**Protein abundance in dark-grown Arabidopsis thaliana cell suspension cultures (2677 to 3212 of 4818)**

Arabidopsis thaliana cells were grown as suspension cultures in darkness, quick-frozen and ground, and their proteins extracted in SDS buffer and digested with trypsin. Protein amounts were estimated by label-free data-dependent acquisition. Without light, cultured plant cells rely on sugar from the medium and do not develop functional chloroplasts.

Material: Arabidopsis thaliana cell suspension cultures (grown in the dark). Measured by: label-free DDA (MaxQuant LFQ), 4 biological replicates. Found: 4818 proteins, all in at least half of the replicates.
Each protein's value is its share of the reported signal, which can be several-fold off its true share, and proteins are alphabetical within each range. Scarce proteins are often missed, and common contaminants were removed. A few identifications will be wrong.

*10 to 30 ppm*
id	description
AAE5/AAE6	Probable acyl-activating enzyme 5, peroxisomal
AAP19-1/AAP19-2	AP-1 complex subunit sigma-1
ABCB4	ABC transporter B family member 4
ABCC4	ABC transporter C family member 4
ABCG36	ABC transporter G family member 36
ACBP1	Acyl-CoA-binding domain-containing protein 1
ACP4	Acyl carrier protein 4, chloroplastic
ACX2	Acyl-coenzyme A oxidase 2, peroxisomal
ADT2	Arogenate dehydratase/prephenate dehydratase 2, chloroplastic
AE7	Protein AE7
AGD7	ADP-ribosylation factor GTPase-activating protein AGD7
AGT3	Alanine--glyoxylate aminotransferase 2 homolog 2, mitochondrial
AHL13	AT-hook motif nuclear-localized protein 13
AIG2C	Protein AIG2 C
ALG11	GDP-Man:Man(3)GlcNAc(2)-PP-Dol alpha-1,2-mannosyltransferase
ALY2	THO complex subunit 4B
AP5M	AP-5 complex subunit mu
APC3	Calcium-dependent mitochondrial ATP-magnesium/phosphate carrier protein 3
ARD4	Acireductone dioxygenase 4
ARF3	ADP-ribosylation factor 3
ARID5	AT-rich interactive domain-containing protein 5
ASG2	Protein ALTERED SEED GERMINATION 2
ASHR2	Histone-lysine N-methyltransferase ASHR2
ASK4	SKP1-like protein 4
At1g02370	Pentatricopeptide repeat-containing protein At1g02370, mitochondrial
At1g02870	nucleolar-like protein
At1g03350	BSD domain-containing protein
At1g05720	selenoprotein family protein
At1g06070	Basic-leucine zipper (bZIP) transcription factor family protein
At1g07080	Thioredoxin superfamily protein
At1g07210	Ribosomal protein S18
At1g09150	pseudouridine synthase and archaeosine transglycosylase (PUA) domain-containing protein
AT1G09490	NAD(P)-binding Rossmann-fold superfamily protein
At1g10580	Transducin/WD40 repeat-like superfamily protein
AT1G10590	Nucleic acid-binding%2C OB-fold-like protein
At1g13690	(thale cress) hypothetical protein
At1g14060	GCK domain-containing protein
AT1G14710	hydroxyproline-rich glycoprotein family protein
AT1G15280	CASC3/Barentsz eIF4AIII binding protein
AT1G21440	Phosphoenolpyruvate carboxylase family protein
At1g22440	Alcohol dehydrogenase-like 2
AT1G22660	Polynucleotide adenylyltransferase family protein
AT1G24300	GYF domain-containing protein
AT1G25211.1	F-box family protein
AT1G25260.1	Ribosomal protein L10 family protein
At1g26750	Small ribosomal subunit protein mS23
AT1G29030	Apoptosis inhibitory protein 5 (API5)
AT1G29850	double-stranded DNA-binding family protein
AT1G30470	SIT4 phosphatase-associated family protein
At1g30680	Twinkle homolog protein, chloroplastic/mitochondrial
At1g31850	Probable methyltransferase PMT20
At1g32220	Uncharacterized protein At1g32220, chloroplastic
At1g34570	Essential protein Yae1%2C N-terminal
AT1G36050	Endoplasmic reticulum vesicle transporter protein
At1g44820	Peptidase M20/M25/M40 family protein
At1g48200	At1g48200
At1g48570	zinc finger (Ran-binding) family protein
At1g48950	C3HC zinc finger-like protein
At1g52780	PII%2C uridylyltransferase (DUF2921)
At1g53760	K+-H+ exchange-like protein
AT1G56000	FAD/NAD(P)-binding oxidoreductase family protein
AT1G60640	stress response protein
AT1G61980.3	Mitochondrial transcription termination factor family protein
AT1G61990.2	Mitochondrial transcription termination factor family protein
At1g63780	Ribosomal RNA processing Brix domain protein
AT1G63810	nucleolar protein
AT1G65270	ER membrane protein complex subunit-like protein
AT1G66590	cytochrome c oxidase 19-2
At1g67360	REF/SRPP-like protein At1g67360
At1g68680	SH3/FCH domain protein
AT1G69340	appr-1-p processing enzyme family protein
AT1G70190	ribosomal protein L7/L12 domain-containing protein
AT1G72340	NagB/RpiA/CoA transferase-like superfamily protein
At1g73940	tumor necrosis factor receptor family protein
At1g74010	Calcium-dependent phosphotriesterase superfamily protein
At1g75510	Transcription initiation factor IIF%2C beta subunit
AT1G75560	zinc knuckle (CCHC-type) family protein
At1g77840	Probable eukaryotic translation initiation factor 5-2
At1g80890	GAG1At protein
At2g01410	NHL domain-containing protein
At2g01600	Putative clathrin assembly protein At2g01600
AT2G02570	nucleic acid binding/RNA binding protein
At2g03290	Transmembrane emp24 domain-containing protein p24delta8
At2g04865	Protein MAIN-LIKE 2
AT2G04900	Transmembrane protein 256 homolog
At2g04940	scramblase-like protein
At2g05790	O-Glycosyl hydrolases family 17 protein
AT2G14880	SWIB/MDM2 domain superfamily protein
At2g16710	Iron-sulfur assembly protein IscA-like 1, mitochondrial
AT2G16940	Splicing factor%2C CC1-like protein
At2g17670	Pentatricopeptide repeat-containing protein At2g17670
AT2G18720	Translation elongation factor EF1A/initiation factor IF2gamma family protein
AT2G18770	P-loop containing nucleoside triphosphate hydrolases superfamily protein
At2g20330	Transducin/WD40 repeat-like superfamily protein
At2g20560	DNAJ heat shock family protein
At2g22425	Signal peptidase complex subunit 1
AT2G23890	HAD-superfamily hydrolase%2C subfamily IG%2C 5-nucleotidase
AT2G25950	PITH domain protein (DUF1000)
AT2G26780	ARM repeat superfamily protein
AT2G31060	elongation factor family protein
At2g31240	Tetratricopeptide repeat (TPR)-like superfamily protein
At2g32600	hydroxyproline-rich glycoprotein family protein
AT2G32850	Protein kinase superfamily protein
At2g34300	Probable methyltransferase PMT25
At2g34585	transmembrane protein
At2g35920	DExH-box ATP-dependent RNA helicase DExH1
AT2G38580	Mitochondrial ATP synthase D chain-related protein
AT2G39725	LYR family of Fe/S cluster biogenesis protein
AT2G43720	FAM136A-like protein (DUF842)
At2g44760	dihydroorotate dehydrogenase (DUF3598)
AT2G44830	Protein kinase superfamily protein
At2g45640	Histone deacetylase complex subunit SAP18
At2g47710	Adenine nucleotide alpha hydrolases-like superfamily protein
AT3G01740.1	Mitochondrial ribosomal protein L37
AT3G01790	Ribosomal protein L13 family protein
At3g02770	Putative 4-hydroxy-4-methyl-2-oxoglutarate aldolase 1
At3g03590	SWIB/MDM2 domain superfamily protein
At3g05280	Integral membrane Yip1 family protein
AT3G06040	Ribosomal protein L12/ ATP-dependent Clp protease adaptor protein ClpS family protein
At3g07568	fanconi anemia group D2 protein
AT3G07810	RNA-binding (RRM/RBD/RNP motifs) family protein
At3g09800	Coatomer subunit zeta-2
AT3G10020	plant/protein
At3g12130	Zinc finger CCCH domain-containing protein 36
At3g12370	Ribosomal protein L10 family protein
AT3G12670.1	CTP synthase family protein
AT3G13224	RNA-binding (RRM/RBD/RNP motifs) family protein
AT3G15290	3-hydroxyacyl-CoA dehydrogenase family protein
At3g15360	Thioredoxin M4, chloroplastic
At3g15590	Pentatricopeptide repeat-containing protein At3g15590, mitochondrial
AT3G17365	S-adenosyl-L-methionine-dependent methyltransferases superfamily protein
At3g19440	RNA pseudouridine synthase 4, mitochondrial
At3g22520	spindle assembly abnormal protein
AT3G25580	Thioredoxin superfamily protein
AT3G28700	NADH dehydrogenase ubiquinone complex I%2C assembly factor-like protein (DUF185)
AT3G44190	FAD/NAD(P)-binding oxidoreductase family protein
AT3G45740	hydrolase family protein / HAD-superfamily protein
AT3G46920	kinase superfamily with octicosapeptide/Phox/Bem1p domain-containing protein
AT3G47910	Ubiquitin carboxyl-terminal hydrolase-related protein
At3g48380	Probable Ufm1-specific protease
At3g48440	Zinc finger CCCH domain-containing protein 43
AT3G50590.2	Transducin/WD40 repeat-like superfamily protein
At3g51130	PHAF1 protein At3g51130
At3g51140	DnaJ (DUF3353)
AT3G54200.1	Late embryogenesis abundant (LEA) hydroxyproline-rich glycoprotein family
At3g54400	Eukaryotic aspartyl protease family protein
AT3G54970	D-aminoacid aminotransferase-like PLP-dependent enzymes superfamily protein
AT3G57000.1	nucleolar essential protein-like protein
At3g57940	RNA cytidine acetyltransferase 2
At3g58470	nucleic acid binding / methyltransferase
At3g58600	Adaptin ear-binding coat-associated protein 1 NECAP-1
AT3G59650	mitochondrial ribosomal protein L51/S25/CI-B8 family protein
At3g59840	allyl alcohol dehydrogenase-like protein
AT3G60340	alpha/beta-Hydrolases superfamily protein
At3g62240	RING/U-box superfamily protein
At3g62370	heme binding protein
At3g62400/At2g47380	Cytochrome c oxidase subunit 5C-2
AT3G63260	Protein kinase superfamily protein
At4g01897	dihydroorotate dehydrogenase
At4g02860	Phenazine biosynthesis PhzC/PhzF protein
AT4G04180	P-loop containing nucleoside triphosphate hydrolases superfamily protein
At4g04200	Microsomal signal peptidase 25 kDa subunit (SPC25)
AT4G04940	transducin family protein / WD-40 repeat family protein
At4g08350	Putative transcription elongation factor SPT5 homolog 1
At4g10300	RmlC-like cupins superfamily protein
AT4G15020.2	hAT transposon superfamily
AT4G17010.1	transcription factor IIIB
AT4G17100.1	poly(U)-specific endoribonuclease-B protein
AT4G18070	suppressor
At4g20930	Probable 3-hydroxyisobutyrate dehydrogenase, mitochondrial
AT4G21660	proline-rich spliceosome-associated (PSP) family protein
At4g22000	tyrosine sulfotransferase-like protein
At4g24330	At4g24330
At4g26620	Sucrase/ferredoxin-like family protein
At4g27270	Probable NAD(P)H dehydrogenase (quinone) FQR1-like 1
At4g27640	ARM repeat superfamily protein
At4g28360	Ribosomal protein L22p/L17e family protein
At4g28400	Probable protein phosphatase 2C 58
At4g29490	Metallopeptidase M24 family protein
At4g31140	Glucan endo-1,3-beta-glucosidase 5
At4g31460	Ribosomal L28 family
At4g31790	Probable diphthine methyl ester synthase
At4g31860	Probable protein phosphatase 2C 60
AT4G32930	Uncharacterized protein
AT4G38350.1	Patched family protein
At4g38890	tRNA-dihydrouridine(47) synthase [NAD(P)(+)]-like
At5g02050	Mitochondrial glycoprotein family protein
AT5G04750.1	F1F0-ATPase inhibitor protein
AT5G04830	Nuclear transport factor 2 (NTF2) family protein
At5g05990	Mitochondrial glycoprotein family protein
AT5G06110	DnaJ and myb-like DNA-binding domain-containing protein
At5g08420	RNA-binding KH domain-containing protein
At5g09450	Pentatricopeptide repeat-containing protein At5g09450, mitochondrial
At5g11770	NADH dehydrogenase [ubiquinone] iron-sulfur protein 7, mitochondrial
At5g11890	harpin-induced protein
At5g13260	myosin
At5g13970	midasin-like protein
At5g14170	SWI/SNF complex component SNF12 homolog
At5g14600	S-adenosyl-L-methionine-dependent methyltransferases superfamily protein
At5g14680	Adenine nucleotide alpha hydrolases-like superfamily protein
AT5G14720	Protein kinase superfamily protein
At5g14790	ARM repeat superfamily protein
AT5G14910	Heavy metal transport/detoxification superfamily protein
AT5G16040	Regulator of chromosome condensation (RCC1) family protein
At5g16060	Cytochrome c oxidase biogenesis protein Cmc1-like protein
At5g16210	HEAT repeat-containing protein
AT5G16550.1	voltage-dependent L-type calcium channel subunit
At5g16590	Probable inactive receptor kinase At5g16590
AT5G17440.1	LUC7 related protein
At5g18550	Zinc finger CCCH domain-containing protein 58
AT5G18920	Cox19-like CHCH family protein
At5g19300	methyltransferase C9orf114 protein
At5g19680	Protein phosphatase 1 regulatory inhibitor subunit PPP1R7 homolog
At5g20400	2-oxoglutarate (2OG) and Fe(II)-dependent oxygenase superfamily protein
At5g20600	ribosomal RNA processing-like protein
AT5G24260	prolyl oligopeptidase family protein
At5g27330	Prefoldin chaperone subunit family protein
AT5G27990	Pre-rRNA-processing protein TSR2%2C conserved region
AT5G39600.1	39S ribosomal protein
At5g39840	DExH-box ATP-dependent RNA helicase DExH18, mitochondrial
AT5G40490.1	RNA-binding (RRM/RBD/RNP motifs) family protein
AT5G40660.1	ATP12 protein-like protein
AT5G42090.1	Lung seven transmembrane receptor family protein
AT5G43100.2	Eukaryotic aspartyl protease family protein
AT5G43310.2	COP1-interacting protein-like protein
AT5G44500	Small nuclear ribonucleoprotein family protein
At5g45160	Protein ROOT HAIR DEFECTIVE 3 homolog 2
At5g48020	2-oxoglutarate (2OG) and Fe(II)-dependent oxygenase superfamily protein
AT5G48240.2	Rrp15p protein
AT5G48440	FAD-dependent oxidoreductase family protein
AT5G48650.1	Nuclear transport factor 2 (NTF2) family protein with RNA binding (RRM-RBD-RNP motifs) domain-containing protein
AT5G50680	SUMO activating enzyme 1B
AT5G50840	alpha-taxilin-like protein
At5g54550	KIB1-4 beta-propeller domain-containing protein
AT5G55125	Ribosomal protein L31
AT5G55530	Calcium-dependent lipid-binding (CaLB domain) family protein
AT5G55670	RNA-binding (RRM/RBD/RNP motifs) family protein
At5g56900	Zinc finger CCCH domain-containing protein 64
AT5G57120	nucleolar/coiled-body phosphoprotein
AT5G58100	transmembrane protein
AT5G58210.4	hydroxyproline-rich glycoprotein family protein
At5g60250	zinc finger (C3HC4-type RING finger) family protein
At5g60590	DHBP synthase RibB-like alpha/beta domain-containing protein
AT5G61220	LYR family of Fe/S cluster biogenesis protein
AT5G65760.1	Serine carboxypeptidase S28 family protein
ATG18A	Autophagy-related protein 18a
ATJ6	Chaperone protein dnaJ 6
ATO	Splicing factor SF3a60 homolog
ATP1	Probable pterin-4-alpha-carbinolamine dehydratase, chloroplastic
AXS2	UDP-D-apiose/UDP-D-xylose synthase 2
B''BETA/B''GAMMA	Serine/threonine protein phosphatase 2A regulatory subunit B''beta
BAM2	Beta-amylase 2, chloroplastic
BET11	Bet1-like SNARE 1-1
BET12	Bet1-like SNARE 1-2
BIG3	Brefeldin A-inhibited guanine nucleotide-exchange protein 3
BIN4	DNA-binding protein BIN4
BOU	Mitochondrial carnitine/acylcarnitine carrier-like protein
BRIX1-1	Ribosome biogenesis protein BRX1 homolog 1
BSL1	Serine/threonine-protein phosphatase BSL1
BZIP30	bZIP transcription factor 30
CALS3	Callose synthase 3
CAMTA6	Calmodulin-binding transcription activator 6
CATHB2	Cathepsin B-like protease 2
CCZ1B	Vacuolar fusion protein CCZ1 homolog B
CDA1	Cytidine deaminase 1
CDI	Protein CDI
CDKB1-1	Cyclin-dependent kinase B1-1
ChlADR2	NADPH-dependent aldehyde reductase 2, chloroplastic
CHLH	Magnesium-chelatase subunit ChlH, chloroplastic
CHLM	Magnesium protoporphyrin IX methyltransferase, chloroplastic
CID10	Polyadenylate-binding protein-interacting protein 10
CKA1	Casein kinase II subunit alpha-1
CLPF	Clp protease adapter protein ClpF, chloroplastic
CLPP6	ATP-dependent Clp protease proteolytic subunit 6, chloroplastic
CLPR1	ATP-dependent Clp protease proteolytic subunit-related protein 1, chloroplastic
CLPT1	ATP-dependent Clp protease ATP-binding subunit CLPT1, chloroplastic
CLPX1	CLP protease regulatory subunit CLPX1, mitochondrial
CM1	Chorismate mutase 1, chloroplastic
CM2	Chorismate mutase 2
COBL7	COBRA-like protein 7
COQ3	Ubiquinone biosynthesis O-methyltransferase, mitochondrial
CP29A	29 kDa ribonucleoprotein, chloroplastic
CP31B	RNA-binding protein CP31B, chloroplastic
CPSF73-I	Cleavage and polyadenylation specificity factor subunit 3-I
CRT3	Calreticulin-3
CSN8	COP9 signalosome complex subunit 8
CUL3A/CUL3B	Cullin-3A
CYCLASE2	Cyclase-like protein 2
CYP63	Peptidyl-prolyl cis-trans isomerase CYP63
CYP97A3	Protein LUTEIN DEFICIENT 5, chloroplastic
CYP97C1	Carotene epsilon-monooxygenase, chloroplastic
CYS4	Cysteine proteinase inhibitor 4
D14	Strigolactone esterase D14
DABB1	Stress-response A/B barrel domain-containing protein DABB1
DAPB1	4-hydroxy-tetrahydrodipicolinate reductase 1, chloroplastic
DBR4	Double-stranded RNA-binding protein 4
DEK1	DEK domain-containing chromatin-associated protein 1
DGK3	Diacylglycerol kinase 3
DGK5	Diacylglycerol kinase 5
DRG2	Developmentally-regulated G-protein 2
DRT101	Phosphoacetylglucosamine mutase
ECR	Very-long-chain enoyl-CoA reductase
ECT4	YTH domain-containing protein ECT4
EMB514	Protein EMBRYO DEFECTIVE 514
EML3	Protein EMSY-LIKE 3
ENODL15	Early nodulin-like protein 15
EOL1	Protein ENHANCER OF LHP1 1
ERG	GTP-binding protein ERG
EULS3	Ricin B-like lectin EULS3
EXO70A1	Exocyst complex component EXO70A1
FEY	Dehydrogenase/reductase SDR family member FEY
FH	Frataxin, mitochondrial
FHIT	Bifunctional bis(5'-adenosyl)-triphosphatase/adenylylsulfatase FHIT
FKFBP	6-phosphofructo-2-kinase/fructose-2,6-bisphosphatase
FLA1	Fasciclin-like arabinogalactan protein 1
FLOT1/FLOT2	Flotillin-like protein 1
FLU	Protein FLUORESCENT IN BLUE LIGHT, chloroplastic
FMOGS-OX5	Flavin-containing monooxygenase FMO GS-OX5
FPGS1	Folylpolyglutamate synthase
FTSH11	ATP-dependent zinc metalloprotease FTSH 11, chloroplastic/mitochondrial
FTSH8	ATP-dependent zinc metalloprotease FTSH 8, chloroplastic
FY	Flowering time control protein FY
G6PD1	Glucose-6-phosphate 1-dehydrogenase 1, chloroplastic
GAMMACA3	Gamma carbonic anhydrase 3, mitochondrial
GATB	Glutamyl-tRNA(Gln) amidotransferase subunit B, chloroplastic/mitochondrial
GAUT9	Probable galacturonosyltransferase 9
GBSS1	Granule-bound starch synthase 1, chloroplastic/amyloplastic
GC1	Golgin candidate 1
GCS1	Mannosyl-oligosaccharide glucosidase GCS1
GDPDL3	Glycerophosphodiester phosphodiesterase GDPDL3
GGH2	Gamma-glutamyl hydrolase 2
GGPPS1	Heterodimeric geranylgeranyl pyrophosphate synthase large subunit 1, chloroplastic
GGR	Heterodimeric geranylgeranyl pyrophosphate synthase small subunit, chloroplastic
GNA1	Glucosamine 6-phosphate N-acetyltransferase
GNAT9	GCN5-related N-acetyltransferase 9
GNL1	ARF guanine-nucleotide exchange factor GNL1
GNTI	Alpha-1,3-mannosyl-glycoprotein 2-beta-N-acetylglucosaminyltransferase
gpmA1	2,3-bisphosphoglycerate-dependent phosphoglycerate mutase 1
GRXS14	Monothiol glutaredoxin-S14, chloroplastic
GRXS16	Bifunctional monothiol glutaredoxin-S16, chloroplastic
GSTF2/GSTF3	Glutathione S-transferase F2
GULLO3	L-gulonolactone oxidase 3
HAG3	Elongator complex protein 3
HCC2	Protein SCO1 homolog 2, mitochondrial
HCF101	Fe-S cluster assembly factor HCF101, chloroplastic
HCF136	Photosystem II stability/assembly factor HCF136, chloroplastic
HDT4	Histone deacetylase HDT4
HINT4	Bifunctional adenosine 5'-phosphosulfate phosphorylase/adenylylsulfatase HINT4
HISN3	1-(5-phosphoribosyl)-5-[(5-phosphoribosylamino)methylideneamino] imidazole-4-carboxamide isomerase HISN3, chloroplastic
HSCB	Iron-sulfur cluster co-chaperone protein HscB homolog
HST	Shikimate O-hydroxycinnamoyltransferase
HST1	Protein HASTY 1
HTD1	Protein HEAT STRESS TOLERANT DWD 1
HTT4	Protein HEAT-INDUCED TAS1 TARGET 4
HXK2	Hexokinase-2
ILL2	IAA-amino acid hydrolase ILR1-like 2
INVA	Alkaline/neutral invertase A, mitochondrial
IPK2b	Inositol polyphosphate multikinase beta
IQD32	Protein IQ-DOMAIN 32
KAKU4	Protein KAKU4
KAS	3-oxoacyl-[acyl-carrier-protein] synthase, mitochondrial
KEA2	K(+) efflux antiporter 2, chloroplastic
KEU	SNARE-interacting protein KEULE
LCKB2	Sphingoid long-chain bases kinase 2, mitochondrial
LFNR2	Ferredoxin--NADP reductase, leaf isozyme 2, chloroplastic
LGALDH	L-galactose dehydrogenase
LHCB1.3	Chlorophyll a-b binding protein 1, chloroplastic
LPAT2	1-acyl-sn-glycerol-3-phosphate acyltransferase 2
LSF2	Phosphoglucan phosphatase LSF2, chloroplastic
LTD	Protein LHCP TRANSLOCATION DEFECT
MAP70.1	Microtubule-associated protein 70-1
MBF1B	Multiprotein-bridging factor 1b
MFDX2/MFDX1	Adrenodoxin-like protein 2, mitochondrial
MKP1	Protein-tyrosine-phosphatase MKP1
MOB1A/MOB1B	MOB kinase activator-like 1A
MORF3	Multiple organellar RNA editing factor 3, mitochondrial
MOS4	Pre-mRNA-splicing factor SPF27 homolog
MP3	Probable steroid-binding protein 3
MPK6	Mitogen-activated protein kinase 6
MPP10	M phase phosphoprotein 10
MSRA3	Peptide methionine sulfoxide reductase A3
MVD2	Diphosphomevalonate decarboxylase MVD2, peroxisomal
NAGLU	Alpha-N-acetylglucosaminidase
NAGS1	Probable amino-acid acetyltransferase NAGS1, chloroplastic
NCBP	Eukaryotic translation initiation factor NCBP
NDA2	Internal alternative NAD(P)H-ubiquinone oxidoreductase A2, mitochondrial
NDC1	Alternative NAD(P)H-ubiquinone oxidoreductase C1, chloroplastic/mitochondrial
NFYC9/NFYC3	Nuclear transcription factor Y subunit C-9
NLE1	Notchless protein homolog
NPC3	Non-specific phospholipase C3
NTR1	Thioredoxin reductase 1, mitochondrial
NUDT26	Nudix hydrolase 26, chloroplastic
NUDT7	Nudix hydrolase 7
NUP54	Nuclear pore complex protein NUP54
OEP163	Outer envelope pore protein 16-3, chloroplastic/mitochondrial
OMA1	Mitochondrial metalloendopeptidase OMA1
ORP3A	Oxysterol-binding protein-related protein 3A
OVA5	Lysine--tRNA ligase, chloroplastic/mitochondrial
P4H10	Probable prolyl 4-hydroxylase 10
P4H2	Prolyl 4-hydroxylase 2
PANK2	Pantothenate kinase 2
PBL3	Probable serine/threonine-protein kinase PBL3
PDIL5-1	Protein disulfide-isomerase 5-1
PDS5E	Sister chromatid cohesion protein PDS5 homolog E
PDX11	Pyridoxal 5'-phosphate synthase subunit PDX1.1
PER31	Peroxidase 31
PERK1	Proline-rich receptor-like protein kinase PERK1
PES	Pescadillo homolog
PEX4	Protein PEROXIN-4
PFD1	Prefoldin subunit 1
PHIP1	Phragmoplastin interacting protein 1
PHYB	Phytochrome B
PI4KA1	Phosphatidylinositol 4-kinase alpha 1
PIP1-2/PIP1-1	Aquaporin PIP1-2
PIP2-1	Aquaporin PIP2-1
PNG1	Peptide-N(4)-(N-acetyl-beta-glucosaminyl)asparagine amidase
PP16-2	16 kDa phloem protein 2
PPC2	Phosphoenolpyruvate carboxylase 2
PPC3	Phosphoenolpyruvate carboxylase 3
PPRD2	Polyprenal reductase 2
PRMT14	Probable histone-arginine methyltransferase 1.4
psaC	Photosystem I iron-sulfur center
PSAE2	Photosystem I reaction center subunit IV B, chloroplastic
PTI11	PTI1-like tyrosine-protein kinase 1
PUB4	U-box domain-containing protein 4
PUX9	Plant UBX domain-containing protein 9
PWP2	Periodic tryptophan protein 2
QS	Quinolinate synthase, chloroplastic
RABA5B	Ras-related protein RABA5b
RABD1	Ras-related protein RABD1
RABD2A	Ras-related protein RABD2a
RABG3C	Ras-related protein RABG3c
RAD23A	Probable ubiquitin receptor RAD23a
RALFL22	Protein RALF-like 22
RBP47B'	Polyadenylate-binding protein RBP47B'
RCCR	Red chlorophyll catabolite reductase, chloroplastic
RDM16	Protein RDM16
RECA	DNA repair protein recA homolog 1, chloroplastic
REP	Rab escort protein 1
RFC5	Replication factor C subunit 5
RGTB1/RGTB2	Geranylgeranyl transferase type-2 subunit beta 1
RH13	DEAD-box ATP-dependent RNA helicase 13
RH16	DEAD-box ATP-dependent RNA helicase 16
RH22	DEAD-box ATP-dependent RNA helicase 22
RH30	DEAD-box ATP-dependent RNA helicase 30
RH35	DEAD-box ATP-dependent RNA helicase 35
RH5	DEAD-box ATP-dependent RNA helicase 5
RH7	DEAD-box ATP-dependent RNA helicase 7
RIBA1	Bifunctional riboflavin biosynthesis protein RIBA 1, chloroplastic
RPL11	Large ribosomal subunit protein uL11c
RPL13AD	Large ribosomal subunit protein uL13w
RPL15	Large ribosomal subunit protein uL15c
rpl2-A	Large ribosomal subunit protein uL2cz/uL2cy
RPL3A	Large ribosomal subunit protein uL3c
RPL9	Large ribosomal subunit protein bL9c
RPN8B	26S proteasome non-ATPase regulatory subunit 7 homolog B
RPP2B	Large ribosomal subunit protein P2y
RPS16A	Small ribosomal subunit protein uS9z
RPS17	Small ribosomal subunit protein uS17c
rps5	Small ribosomal subunit protein uS5c
rps7-A	Small ribosomal subunit protein uS7cz/uS7cy
rps8	Small ribosomal subunit protein uS8c
RRA3	Arabinosyltransferase RRA3
RRP41L	Exosome complex component RRP41-like
RST1	Protein RST1
RTNLB3	Reticulon-like protein B3
S-ACP-DES3	Stearoyl-[acyl-carrier-protein] 9-desaturase 3, chloroplastic
S-ACP-DES6	Stearoyl-[acyl-carrier-protein] 9-desaturase 6, chloroplastic
SBT1.7	Subtilisin-like protease SBT1.7
SCAMP3	Secretory carrier-associated membrane protein 3
SCL30	Serine/arginine-rich SC35-like splicing factor SCL30
SCPL26	Serine carboxypeptidase-like 26
SCPL42	Serine carboxypeptidase-like 42
SCPL7	Serine carboxypeptidase-like 7
SEC15B	Exocyst complex component SEC15B
SEC23E	Protein transport protein SEC23 E
SFR2	Galactolipid galactosyltransferase SFR2, chloroplastic
SG1	protein SLOW GREEN 1, chloroplastic
SH3P1	SH3 domain-containing protein 1
SMC1	Structural maintenance of chromosomes protein 1
SMD3B	Small nuclear ribonucleoprotein SmD3b
SPMS	Spermine synthase
SPP	Stromal processing peptidase, chloroplastic
SPPA	Serine protease SPPA, chloroplastic
SPT6	Transcription elongation factor SPT6 homolog
SR45	Serine/arginine-rich splicing factor SR45
SRFR1	Suppressor of RPS4-RLD 1
SRK2G/SRK2H	Serine/threonine-protein kinase SRK2G
SSL5	Protein STRICTOSIDINE SYNTHASE-LIKE 5
STA1	Protein STABILIZED1
STY8	Serine/threonine-protein kinase STY8
SUC3	Sucrose transport protein SUC3
SUN1	SUN domain-containing protein 1
SWO1	Protein SWOLLEN 1
SYP81	Syntaxin-81
TET8	Tetraspanin-8
TIM17-2	Mitochondrial import inner membrane translocase subunit TIM17-2
TIM22-1/TIM22-4	Mitochondrial import inner membrane translocase subunit TIM22-1
TIM22-3	Mitochondrial import inner membrane translocase subunit TIM22-3
TOC159	Translocase of chloroplast 159, chloroplastic
TOC33	Translocase of chloroplast 33, chloroplastic
TOM20-4	Mitochondrial import receptor subunit TOM20-4
TOM7-1	Mitochondrial import receptor subunit TOM7-1
TON1B	Protein TONNEAU 1b
TOPP8	Serine/threonine-protein phosphatase PP1 isozyme 8
TOZ	Protein TORMOZ EMBRYO DEFECTIVE
TPT	Triose phosphate/phosphate translocator TPT, chloroplastic
TRPA1	Tryptophan synthase alpha chain
TRS120	Trafficking protein particle complex II-specific subunit 120 homolog
TRS130	Trafficking protein particle complex II-specific subunit 130 homolog
TRZ2	tRNase Z TRZ2, chloroplastic
TRZ3	tRNase Z TRZ3, mitochondrial
TTL3	Inactive TPR repeat-containing thioredoxin TTL3
TYW1	S-adenosyl-L-methionine-dependent tRNA 4-demethylwyosine synthase
UBC14	Ubiquitin-conjugating enzyme E2 14
UBP1C	Oligouridylate-binding protein 1C
UBP24	Ubiquitin carboxyl-terminal hydrolase 24
UCH2	Ubiquitin carboxyl-terminal hydrolase 2
UGT71B7	UDP-glycosyltransferase 71B7
UGT74B1	UDP-glycosyltransferase 74B1
UGT85A2	UDP-glycosyltransferase 85A2
UGT88A1	UDP-glycosyltransferase 88A1
UMK1	Probable UMP-CMP kinase 1
UPF2	Regulator of nonsense transcripts UPF2
UPL2	E3 ubiquitin-protein ligase UPL2
VCL1	Protein VACUOLELESS1
VIK	Serine/threonine-protein kinase VIK
VIP2	Protein PAF1 homolog
VPS35C	Vacuolar protein sorting-associated protein 35C
WDR55	WD repeat-containing protein 55
WHY2	Single-stranded DNA-binding protein WHY2, mitochondrial
XDH1/XDH2	Xanthine dehydrogenase 1
XI-K	Myosin-17
XRN3	5'-3' exoribonuclease 3
ZDS1	Zeta-carotene desaturase, chloroplastic/chromoplastic
ZEU1	Thymidylate kinase